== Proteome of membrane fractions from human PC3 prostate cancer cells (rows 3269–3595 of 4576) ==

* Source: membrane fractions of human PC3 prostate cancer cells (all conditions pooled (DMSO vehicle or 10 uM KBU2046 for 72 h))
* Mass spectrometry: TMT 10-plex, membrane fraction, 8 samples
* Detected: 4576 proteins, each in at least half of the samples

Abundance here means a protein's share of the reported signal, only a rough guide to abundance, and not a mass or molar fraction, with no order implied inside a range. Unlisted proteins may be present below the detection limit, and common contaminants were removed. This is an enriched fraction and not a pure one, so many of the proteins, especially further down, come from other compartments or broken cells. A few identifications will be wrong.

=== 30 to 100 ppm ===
{"gene_name": "ABCB6", "description": "ATP-binding cassette sub-family B member 6"}
{"gene_name": "ABCD4", "description": "Lysosomal cobalamin transporter ABCD4"}
{"gene_name": "ACO1", "description": "Cytoplasmic aconitate hydratase"}
{"gene_name": "ACTR10", "description": "Actin-related protein 10"}
{"gene_name": "ADRM1", "description": "Proteasomal ubiquitin receptor ADRM1"}
{"gene_name": "AGPAT2", "description": "1-acyl-sn-glycerol-3-phosphate acyltransferase beta"}
{"gene_name": "AKAP8L", "description": "A-kinase anchor protein 8-like"}
{"gene_name": "ALDOC", "description": "Fructose-bisphosphate aldolase C"}
{"gene_name": "ALG10", "description": "Dol-P-Glc:Glc(2)Man(9)GlcNAc(2)-PP-Dol alpha-1,2-glucosyltransferase"}
{"gene_name": "ALKBH5", "description": "RNA demethylase ALKBH5"}
{"gene_name": "ANKRD50", "description": "Ankyrin repeat domain-containing protein 50"}
{"gene_name": "ANTXR1", "description": "Anthrax toxin receptor 1"}
{"gene_name": "APOO", "description": "MICOS complex subunit MIC26"}
{"gene_name": "ARFGEF2", "description": "Brefeldin A-inhibited guanine nucleotide-exchange protein 2"}
{"gene_name": "ARHGAP39", "description": "Rho GTPase-activating protein 39"}
{"gene_name": "ARHGEF1", "description": "Rho guanine nucleotide exchange factor 1"}
{"gene_name": "ARHGEF26", "description": "Rho guanine nucleotide exchange factor 26"}
{"gene_name": "ARID1A", "description": "AT-rich interactive domain-containing protein 1A"}
{"gene_name": "ASAP1", "description": "Arf-GAP with SH3 domain, ANK repeat and PH domain-containing protein 1"}
{"gene_name": "ATF6", "description": "Cyclic AMP-dependent transcription factor ATF-6 alpha"}
{"gene_name": "ATF7IP", "description": "Activating transcription factor 7-interacting protein 1"}
{"gene_name": "ATP11A", "description": "Phospholipid-transporting ATPase IH"}
{"gene_name": "ATP5MJ", "description": "ATP synthase F(0) complex subunit j, mitochondrial"}
{"gene_name": "ATP6V1E1", "description": "V-type proton ATPase subunit E 1"}
{"gene_name": "ATR", "description": "Serine/threonine-protein kinase ATR"}
{"gene_name": "AVL9", "description": "Late secretory pathway protein AVL9 homolog"}
{"gene_name": "BAG4", "description": "BAG family molecular chaperone regulator 4"}
{"gene_name": "BCL9L", "description": "B-cell CLL/lymphoma 9-like protein"}
{"gene_name": "BLVRA", "description": "Biliverdin reductase A"}
{"gene_name": "BPNT1", "description": "3'(2'),5'-bisphosphate nucleotidase 1"}
{"gene_name": "BROX", "description": "BRO1 domain-containing protein BROX"}
{"gene_name": "BUD13", "description": "BUD13 homolog"}
{"gene_name": "BYSL", "description": "Bystin"}
{"gene_name": "C11orf68", "description": "UPF0696 protein C11orf68"}
{"gene_name": "C1GALT1", "description": "Glycoprotein-N-acetylgalactosamine 3-beta-galactosyltransferase 1"}
{"gene_name": "C6orf47", "description": "Uncharacterized protein C6orf47"}
{"gene_name": "CAMK2D", "description": "Calcium/calmodulin-dependent protein kinase type II subunit delta"}
{"gene_name": "CAPN7", "description": "Calpain-7"}
{"gene_name": "CBR1", "description": "Carbonyl reductase [NADPH] 1"}
{"gene_name": "CD2BP2", "description": "CD2 antigen cytoplasmic tail-binding protein 2"}
{"gene_name": "CDC16", "description": "Cell division cycle protein 16 homolog"}
{"gene_name": "CELF1", "description": "CUGBP Elav-like family member 1"}
{"gene_name": "CEMIP2", "description": "Cell surface hyaluronidase CEMIP2"}
{"gene_name": "CEP250", "description": "Centrosome-associated protein CEP250"}
{"gene_name": "CHCHD4", "description": "Mitochondrial intermembrane space import and assembly protein 40"}
{"gene_name": "CHMP6", "description": "Charged multivesicular body protein 6"}
{"gene_name": "CIP2A", "description": "Protein CIP2A"}
{"gene_name": "CLUH", "description": "Clustered mitochondria protein homolog"}
{"gene_name": "CNDP2", "description": "Cytosolic non-specific dipeptidase"}
{"gene_name": "COG6", "description": "Conserved oligomeric Golgi complex subunit 6"}
{"gene_name": "COG7", "description": "Conserved oligomeric Golgi complex subunit 7"}
{"gene_name": "COL4A2", "description": "Collagen alpha-2(IV) chain"}
{"gene_name": "COMMD2", "description": "COMM domain-containing protein 2"}
{"gene_name": "COX14", "description": "Cytochrome c oxidase assembly protein COX14"}
{"gene_name": "COX18", "description": "Cytochrome c oxidase assembly protein COX18, mitochondrial"}
{"gene_name": "COX7A2", "description": "Cytochrome c oxidase subunit 7A2, mitochondrial"}
{"gene_name": "CRAT", "description": "Carnitine O-acetyltransferase"}
{"gene_name": "CSRP2", "description": "Cysteine and glycine-rich protein 2"}
{"gene_name": "CSTF3", "description": "Cleavage stimulation factor subunit 3"}
{"gene_name": "CTBS", "description": "Di-N-acetylchitobiase"}
{"gene_name": "CTSL", "description": "Procathepsin L"}
{"gene_name": "CUSTOS", "description": "Protein CUSTOS"}
{"gene_name": "DAXX", "description": "Death domain-associated protein 6"}
{"gene_name": "DCAF8", "description": "DDB1- and CUL4-associated factor 8"}
{"gene_name": "DCUN1D5", "description": "DCN1-like protein 5"}
{"gene_name": "DDHD1", "description": "Phospholipase DDHD1"}
{"gene_name": "DDRGK1", "description": "DDRGK domain-containing protein 1"}
{"gene_name": "DDX31", "description": "ATP-dependent DNA helicase DDX31"}
{"gene_name": "DEGS1", "description": "Sphingolipid delta(4)-desaturase DES1"}
{"gene_name": "DESI2", "description": "Deubiquitinase DESI2"}
{"gene_name": "DMAC2", "description": "Distal membrane-arm assembly complex protein 2"}
{"gene_name": "DNASE2", "description": "Deoxyribonuclease-2-alpha"}
{"gene_name": "DSCC1", "description": "Sister chromatid cohesion protein DCC1"}
{"gene_name": "DYNC1I2", "description": "Cytoplasmic dynein 1 intermediate chain 2"}
{"gene_name": "DYNLL1", "description": "Dynein light chain 1, cytoplasmic"}
{"gene_name": "EDEM1", "description": "ER degradation-enhancing alpha-mannosidase-like protein 1"}
{"gene_name": "EEF1E1", "description": "Eukaryotic translation elongation factor 1 epsilon-1"}
{"gene_name": "EFCAB14", "description": "EF-hand calcium-binding domain-containing protein 14"}
{"gene_name": "EFHD2", "description": "EF-hand domain-containing protein D2"}
{"gene_name": "EMC9", "description": "ER membrane protein complex subunit 9"}
{"gene_name": "EPB41L5", "description": "Band 4.1-like protein 5"}
{"gene_name": "EPN1", "description": "Epsin-1"}
{"gene_name": "ERBB2", "description": "Receptor tyrosine-protein kinase erbB-2"}
{"gene_name": "ERI3", "description": "ERI1 exoribonuclease 3"}
{"gene_name": "ERN1", "description": "Serine/threonine-protein kinase/endoribonuclease IRE1"}
{"gene_name": "ESD", "description": "S-formylglutathione hydrolase"}
{"gene_name": "EXOSC5", "description": "Exosome complex component RRP46"}
{"gene_name": "EXTL3", "description": "Exostosin-like 3"}
{"gene_name": "FAHD2B", "description": "Oxaloacetate tautomerase FAHD2B, mitochondrial"}
{"gene_name": "FAM210B", "description": "Protein FAM210B, mitochondrial"}
{"gene_name": "FAM83D", "description": "Protein FAM83D"}
{"gene_name": "FASTKD3", "description": "FAST kinase domain-containing protein 3, mitochondrial"}
{"gene_name": "FBXO28", "description": "F-box only protein 28"}
{"gene_name": "FCGRT", "description": "IgG receptor FcRn large subunit p51"}
{"gene_name": "FKBP5", "description": "Peptidyl-prolyl cis-trans isomerase FKBP5"}
{"gene_name": "FMN2", "description": "Formin-2"}
{"gene_name": "FZD6", "description": "Frizzled-6"}
{"gene_name": "GABPA", "description": "GA-binding protein alpha chain"}
{"gene_name": "GALNS", "description": "N-acetylgalactosamine-6-sulfatase"}
{"gene_name": "GALNT11", "description": "Polypeptide N-acetylgalactosaminyltransferase 11"}
{"gene_name": "GATC", "description": "Glutamyl-tRNA(Gln) amidotransferase subunit C, mitochondrial"}
{"gene_name": "GGA3", "description": "ADP-ribosylation factor-binding protein GGA3"}
{"gene_name": "GHITM", "description": "Growth hormone-inducible transmembrane protein"}
{"gene_name": "GLDC", "description": "Glycine dehydrogenase (decarboxylating), mitochondrial"}
{"gene_name": "GMEB1", "description": "Glucocorticoid modulatory element-binding protein 1"}
{"gene_name": "GNL3L", "description": "Guanine nucleotide-binding protein-like 3-like protein"}
{"gene_name": "GNPTAB", "description": "N-acetylglucosamine-1-phosphotransferase subunits alpha/beta"}
{"gene_name": "GPAT3", "description": "Glycerol-3-phosphate acyltransferase 3"}
{"gene_name": "GPD1L", "description": "Glycerol-3-phosphate dehydrogenase 1-like protein"}
{"gene_name": "GSK3A", "description": "Glycogen synthase kinase-3 alpha"}
{"gene_name": "GSTO1", "description": "Glutathione S-transferase omega-1"}
{"gene_name": "GSTP1", "description": "Glutathione S-transferase P"}
{"gene_name": "GTF2H1", "description": "General transcription factor IIH subunit 1"}
{"gene_name": "GTF2H5", "description": "General transcription factor IIH subunit 5"}
{"gene_name": "HAGH", "description": "Hydroxyacylglutathione hydrolase, mitochondrial"}
{"gene_name": "HECTD4", "description": "Probable E3 ubiquitin-protein ligase HECTD4"}
{"gene_name": "HEMK1", "description": "MTRF1L release factor glutamine methyltransferase"}
{"gene_name": "HIGD1A", "description": "HIG1 domain family member 1A, mitochondrial"}
{"gene_name": "HINT3", "description": "Adenosine 5'-monophosphoramidase HINT3"}
{"gene_name": "HP1BP3", "description": "Heterochromatin protein 1-binding protein 3"}
{"gene_name": "IGFBP5", "description": "Insulin-like growth factor-binding protein 5"}
{"gene_name": "IMP4", "description": "U3 small nucleolar ribonucleoprotein protein IMP4"}
{"gene_name": "INCENP", "description": "Inner centromere protein"}
{"gene_name": "INTS15", "description": "Integrator complex subunit 15"}
{"gene_name": "KCTD3", "description": "BTB/POZ domain-containing protein KCTD3"}
{"gene_name": "KDM3B", "description": "Lysine-specific demethylase 3B"}
{"gene_name": "KIF11", "description": "Kinesin-like protein KIF11"}
{"gene_name": "KIFAP3", "description": "Kinesin-associated protein 3"}
{"gene_name": "KPNA6", "description": "Importin subunit alpha-7"}
{"gene_name": "LAMTOR2", "description": "Ragulator complex protein LAMTOR2"}
{"gene_name": "LANCL1", "description": "Glutathione S-transferase LANCL1"}
{"gene_name": "LANCL2", "description": "LanC-like protein 2"}
{"gene_name": "LGMN", "description": "Legumain"}
{"gene_name": "LLGL1", "description": "Lethal(2) giant larvae protein homolog 1"}
{"gene_name": "LRRC1", "description": "Leucine-rich repeat-containing protein 1"}
{"gene_name": "LRRC14", "description": "Leucine-rich repeat-containing protein 14"}
{"gene_name": "LRRC8B", "description": "Volume-regulated anion channel subunit LRRC8B"}
{"gene_name": "LSM8", "description": "U6 snRNA-associated Sm-like protein LSm8"}
{"gene_name": "LYRM4", "description": "LYR motif-containing protein 4"}
{"gene_name": "MAGED1", "description": "Melanoma-associated antigen D1"}
{"gene_name": "MAN1A2", "description": "Mannosyl-oligosaccharide 1,2-alpha-mannosidase IB"}
{"gene_name": "MAP1S", "description": "Microtubule-associated protein 1S"}
{"gene_name": "MAP3K11", "description": "Mitogen-activated protein kinase kinase kinase 11"}
{"gene_name": "MAPK3", "description": "Mitogen-activated protein kinase 3"}
{"gene_name": "MATN2", "description": "Matrilin-2"}
{"gene_name": "MED15", "description": "Mediator of RNA polymerase II transcription subunit 15"}
{"gene_name": "MED24", "description": "Mediator of RNA polymerase II transcription subunit 24"}
{"gene_name": "METTL3", "description": "N(6)-adenosine-methyltransferase catalytic subunit METTL3"}
{"gene_name": "MICU1", "description": "Calcium uptake protein 1, mitochondrial"}
{"gene_name": "MIOS", "description": "GATOR2 complex protein MIOS"}
{"gene_name": "MIS12", "description": "Protein MIS12 homolog"}
{"gene_name": "MLH1", "description": "DNA mismatch repair protein Mlh1"}
{"gene_name": "MMGT1", "description": "ER membrane protein complex subunit 5"}
{"gene_name": "MORC3", "description": "MORC family CW-type zinc finger protein 3"}
{"gene_name": "MRPS14", "description": "Small ribosomal subunit protein uS14m"}
{"gene_name": "MRPS18C", "description": "Small ribosomal subunit protein bS18m"}
{"gene_name": "MXRA7", "description": "Matrix-remodeling-associated protein 7"}
{"gene_name": "MYO1D", "description": "Unconventional myosin-Id"}
{"gene_name": "MZT2B", "description": "Mitotic-spindle organizing protein 2B"}
{"gene_name": "NAA20", "description": "N-alpha-acetyltransferase 20"}
{"gene_name": "NAGK", "description": "N-acetyl-D-glucosamine kinase"}
{"gene_name": "NBEAL1", "description": "Neurobeachin-like protein 1"}
{"gene_name": "NCK1", "description": "SH2/SH3 adapter protein NCK1"}
{"gene_name": "NCOA5", "description": "Nuclear receptor coactivator 5"}
{"gene_name": "NDUFA12", "description": "NADH dehydrogenase [ubiquinone] 1 alpha subcomplex subunit 12"}
{"gene_name": "NDUFB11", "description": "NADH dehydrogenase [ubiquinone] 1 beta subcomplex subunit 11, mitochondrial"}
{"gene_name": "NDUFS5", "description": "NADH dehydrogenase [ubiquinone] iron-sulfur protein 5"}
{"gene_name": "NEB", "description": "Nebulin"}
{"gene_name": "NECAP1", "description": "Adaptin ear-binding coat-associated protein 1"}
{"gene_name": "NECTIN2", "description": "Nectin-2"}
{"gene_name": "NEDD8", "description": "Ubiquitin-like protein NEDD8"}
{"gene_name": "NIF3L1", "description": "NIF3-like protein 1"}
{"gene_name": "NOM1", "description": "Nucleolar MIF4G domain-containing protein 1"}
{"gene_name": "NRDE2", "description": "Nuclear exosome regulator NRDE2"}
{"gene_name": "NUDT6", "description": "Nucleoside diphosphate-linked moiety X motif 6"}
{"gene_name": "NUF2", "description": "Kinetochore protein Nuf2"}
{"gene_name": "OCLN", "description": "Occludin"}
{"gene_name": "OSGEPL1", "description": "tRNA N6-adenosine threonylcarbamoyltransferase, mitochondrial"}
{"gene_name": "PARG", "description": "Poly(ADP-ribose) glycohydrolase"}
{"gene_name": "PCNP", "description": "PEST proteolytic signal-containing nuclear protein"}
{"gene_name": "PDCD6", "description": "Programmed cell death protein 6"}
{"gene_name": "PEX1", "description": "Peroxisomal ATPase PEX1"}
{"gene_name": "PEX19", "description": "Peroxisomal biogenesis factor 19"}
{"gene_name": "PEX6", "description": "Peroxisomal ATPase PEX6"}
{"gene_name": "PFDN6", "description": "Prefoldin subunit 6"}
{"gene_name": "PKN1", "description": "Serine/threonine-protein kinase N1"}
{"gene_name": "PLAUR", "description": "Urokinase plasminogen activator surface receptor"}
{"gene_name": "PLEKHA6", "description": "Pleckstrin homology domain-containing family A member 6"}
{"gene_name": "PLEKHA8", "description": "Pleckstrin homology domain-containing family A member 8"}
{"gene_name": "PLEKHN1", "description": "Pleckstrin homology domain-containing family N member 1"}
{"gene_name": "PLPBP", "description": "Pyridoxal phosphate homeostasis protein"}
{"gene_name": "PLSCR1", "description": "Phospholipid scramblase 1"}
{"gene_name": "PMF1", "description": "Polyamine-modulated factor 1"}
{"gene_name": "PNO1", "description": "RNA-binding protein PNO1"}
{"gene_name": "PNPLA8", "description": "Calcium-independent phospholipase A2-gamma"}
{"gene_name": "POLE3", "description": "DNA polymerase epsilon subunit 3"}
{"gene_name": "POLR1D", "description": "DNA-directed RNA polymerases I and III subunit RPAC2"}
{"gene_name": "POMT1", "description": "Protein O-mannosyl-transferase 1"}
{"gene_name": "PPIL3", "description": "Peptidyl-prolyl cis-trans isomerase-like 3"}
{"gene_name": "PPIL4", "description": "Peptidyl-prolyl cis-trans isomerase-like 4"}
{"gene_name": "PPL", "description": "Periplakin"}
{"gene_name": "PPP1R21", "description": "Protein phosphatase 1 regulatory subunit 21"}
{"gene_name": "PPP2R2D", "description": "Serine/threonine-protein phosphatase 2A 55 kDa regulatory subunit B delta isoform"}
{"gene_name": "PRCP", "description": "Lysosomal Pro-X carboxypeptidase"}
{"gene_name": "PREP", "description": "Prolyl endopeptidase"}
{"gene_name": "PRIM2", "description": "DNA primase large subunit"}
{"gene_name": "PRKCI", "description": "Protein kinase C iota type"}
{"gene_name": "PRNP", "description": "Major prion protein"}
{"gene_name": "PROCR", "description": "Endothelial protein C receptor"}
{"gene_name": "PSMB1", "description": "Proteasome subunit beta type-1"}
{"gene_name": "PSMB7", "description": "Proteasome subunit beta type-7"}
{"gene_name": "PSMD10", "description": "26S proteasome non-ATPase regulatory subunit 10"}
{"gene_name": "PSMG1", "description": "Proteasome assembly chaperone 1"}
{"gene_name": "PSMG2", "description": "Proteasome assembly chaperone 2"}
{"gene_name": "PTGES3", "description": "Prostaglandin E synthase 3"}
{"gene_name": "PTPRK", "description": "Receptor-type tyrosine-protein phosphatase kappa"}
{"gene_name": "PTRH1", "description": "Peptidyl-tRNA hydrolase"}
{"gene_name": "QDPR", "description": "Dihydropteridine reductase"}
{"gene_name": "RAB15", "description": "Ras-related protein Rab-15"}
{"gene_name": "RAC2", "description": "Ras-related C3 botulinum toxin substrate 2"}
{"gene_name": "RAD21", "description": "Double-strand-break repair protein rad21 homolog"}
{"gene_name": "RAD54B", "description": "DNA repair and recombination protein RAD54B"}
{"gene_name": "RBBP7", "description": "Histone-binding protein RBBP7"}
{"gene_name": "RBM19", "description": "Probable RNA-binding protein 19"}
{"gene_name": "RBM22", "description": "Pre-mRNA-splicing factor RBM22"}
{"gene_name": "RBM8A", "description": "RNA-binding protein 8A"}
{"gene_name": "REXO4", "description": "RNA exonuclease 4"}
{"gene_name": "RFC1", "description": "Replication factor C subunit 1"}
{"gene_name": "RFC5", "description": "Replication factor C subunit 5"}
{"gene_name": "RMDN2", "description": "Regulator of microtubule dynamics protein 2"}
{"gene_name": "RPIA", "description": "Ribose-5-phosphate isomerase"}
{"gene_name": "RPS20", "description": "Small ribosomal subunit protein uS10"}
{"gene_name": "RSAD1", "description": "Radical S-adenosyl methionine domain-containing protein 1, mitochondrial"}
{"gene_name": "RSPRY1", "description": "RING finger and SPRY domain-containing protein 1"}
{"gene_name": "SAP30BP", "description": "SAP30-binding protein"}
{"gene_name": "SCAF11", "description": "Protein SCAF11"}
{"gene_name": "SCAMP2", "description": "Secretory carrier-associated membrane protein 2"}
{"gene_name": "SCAP", "description": "Sterol regulatory element-binding protein cleavage-activating protein"}
{"gene_name": "SCARA3", "description": "Scavenger receptor class A member 3"}
{"gene_name": "SDAD1", "description": "Protein SDA1 homolog"}
{"gene_name": "SELENOS", "description": "Selenoprotein S"}
{"gene_name": "SEMA4C", "description": "Semaphorin-4C"}
{"gene_name": "SENP2", "description": "Sentrin-specific protease 2"}
{"gene_name": "SERPINB5", "description": "Serpin B5"}
{"gene_name": "SETDB1", "description": "Histone-lysine N-methyltransferase SETDB1"}
{"gene_name": "SEZ6L2", "description": "Seizure 6-like protein 2"}
{"gene_name": "SF3B5", "description": "Splicing factor 3B subunit 5"}
{"gene_name": "SGSH", "description": "N-sulphoglucosamine sulphohydrolase"}
{"gene_name": "SH3GL2", "description": "Endophilin-A1"}
{"gene_name": "SHMT1", "description": "Serine hydroxymethyltransferase, cytosolic"}
{"gene_name": "SIDT2", "description": "SID1 transmembrane family member 2"}
{"gene_name": "SLAIN2", "description": "SLAIN motif-containing protein 2"}
{"gene_name": "SLC12A9", "description": "Solute carrier family 12 member 9"}
{"gene_name": "SLC19A1", "description": "Reduced folate transporter"}
{"gene_name": "SLC1A4", "description": "Neutral amino acid transporter A"}
{"gene_name": "SLC25A1", "description": "Tricarboxylate transport protein, mitochondrial"}
{"gene_name": "SLC27A3", "description": "Long-chain fatty acid transport protein 3"}
{"gene_name": "SLC30A7", "description": "Zinc transporter 7"}
{"gene_name": "SLC35E1", "description": "Solute carrier family 35 member E1"}
{"gene_name": "SLC37A4", "description": "Glucose-6-phosphate exchanger SLC37A4"}
{"gene_name": "SLC39A11", "description": "Zinc transporter ZIP11"}
{"gene_name": "SLC4A1AP", "description": "Kanadaptin"}
{"gene_name": "SMAP2", "description": "Stromal membrane-associated protein 2"}
{"gene_name": "SMARCA4", "description": "SWI/SNF-related matrix-associated actin-dependent regulator of chromatin subfamily A member 4"}
{"gene_name": "SMG9", "description": "Nonsense-mediated mRNA decay factor SMG9"}
{"gene_name": "SMTN", "description": "Smoothelin"}
{"gene_name": "SNF8", "description": "Vacuolar-sorting protein SNF8"}
{"gene_name": "SPECC1", "description": "Cytospin-B"}
{"gene_name": "SPRY4", "description": "Protein sprouty homolog 4"}
{"gene_name": "SRD5A3", "description": "Polyprenal reductase"}
{"gene_name": "SRSF4", "description": "Serine/arginine-rich splicing factor 4"}
{"gene_name": "STAM", "description": "Signal transducing adapter molecule 1"}
{"gene_name": "STARD3NL", "description": "STARD3 N-terminal-like protein"}
{"gene_name": "STAT2", "description": "Signal transducer and activator of transcription 2"}
{"gene_name": "STIM2", "description": "Stromal interaction molecule 2"}
{"gene_name": "STX3", "description": "Syntaxin-3"}
{"gene_name": "SUDS3", "description": "Sin3 histone deacetylase corepressor complex component SDS3"}
{"gene_name": "SUSD2", "description": "Sushi domain-containing protein 2"}
{"gene_name": "SWAP70", "description": "Switch-associated protein 70"}
{"gene_name": "SYNE1", "description": "Nesprin-1"}
{"gene_name": "TBC1D20", "description": "TBC1 domain family member 20"}
{"gene_name": "TCF25", "description": "Ribosome quality control complex subunit TCF25"}
{"gene_name": "TCHP", "description": "Trichoplein keratin filament-binding protein"}
{"gene_name": "THOC6", "description": "THO complex subunit 6"}
{"gene_name": "TIMM17A", "description": "Mitochondrial import inner membrane translocase subunit Tim17-A"}
{"gene_name": "TLCD4", "description": "TLC domain-containing protein 4"}
{"gene_name": "TMEM106B", "description": "Transmembrane protein 106B"}
{"gene_name": "TMEM147", "description": "BOS complex subunit TMEM147"}
{"gene_name": "TMEM161A", "description": "Transmembrane protein 161A"}
{"gene_name": "TMEM201", "description": "Transmembrane protein 201"}
{"gene_name": "TMEM63B", "description": "Mechanosensitive cation channel TMEM63B"}
{"gene_name": "TMEM65", "description": "Transmembrane protein 65"}
{"gene_name": "TOMM5", "description": "Mitochondrial import receptor subunit TOM5 homolog"}
{"gene_name": "TOR4A", "description": "Torsin-4A"}
{"gene_name": "TRIM56", "description": "E3 ubiquitin-protein ligase TRIM56"}
{"gene_name": "TRIP4", "description": "Activating signal cointegrator 1"}
{"gene_name": "TSPAN15", "description": "Tetraspanin-15"}
{"gene_name": "TUSC2", "description": "Tumor suppressor candidate 2"}
{"gene_name": "TXNDC16", "description": "Thioredoxin domain-containing protein 16"}
{"gene_name": "UBE2V1", "description": "Ubiquitin-conjugating enzyme E2 variant 1"}
{"gene_name": "UBR3", "description": "E3 ubiquitin-protein ligase UBR3"}
{"gene_name": "UBTD1", "description": "Ubiquitin domain-containing protein 1"}
{"gene_name": "UCK2", "description": "Uridine-cytidine kinase 2"}
{"gene_name": "ULBP2", "description": "UL16-binding protein 2"}
{"gene_name": "UQCRQ", "description": "Cytochrome b-c1 complex subunit 8"}
{"gene_name": "URB1", "description": "Nucleolar pre-ribosomal-associated protein 1"}
{"gene_name": "URB2", "description": "Unhealthy ribosome biogenesis protein 2 homolog"}
{"gene_name": "USP16", "description": "Ubiquitin carboxyl-terminal hydrolase 16"}
{"gene_name": "USP20", "description": "Ubiquitin carboxyl-terminal hydrolase 20"}
{"gene_name": "USP28", "description": "Ubiquitin carboxyl-terminal hydrolase 28"}
{"gene_name": "USP34", "description": "Ubiquitin carboxyl-terminal hydrolase 34"}
{"gene_name": "USP8", "description": "Ubiquitin carboxyl-terminal hydrolase 8"}
{"gene_name": "VEZT", "description": "Vezatin"}
{"gene_name": "WASHC4", "description": "WASH complex subunit 4"}
{"gene_name": "WASL", "description": "Actin nucleation-promoting factor WASL"}
{"gene_name": "WDR59", "description": "GATOR2 complex protein WDR59"}
{"gene_name": "WDR7", "description": "WD repeat-containing protein 7"}
{"gene_name": "XPNPEP1", "description": "Xaa-Pro aminopeptidase 1"}
{"gene_name": "YBEY", "description": "Endoribonuclease YbeY"}
{"gene_name": "YIF1A", "description": "Protein YIF1A"}
{"gene_name": "YRDC", "description": "Threonylcarbamoyl-AMP synthase"}
{"gene_name": "ZC3H7A", "description": "Zinc finger CCCH domain-containing protein 7A"}
{"gene_name": "ZFYVE1", "description": "Zinc finger FYVE domain-containing protein 1"}
{"gene_name": "ZNF326", "description": "DBIRD complex subunit ZNF326"}
{"gene_name": "ZNF503", "description": "Zinc finger protein 503"}
{"gene_name": "ZNF638", "description": "Zinc finger protein 638"}
{"gene_name": "ZRANB2", "description": "Zinc finger Ran-binding domain-containing protein 2"}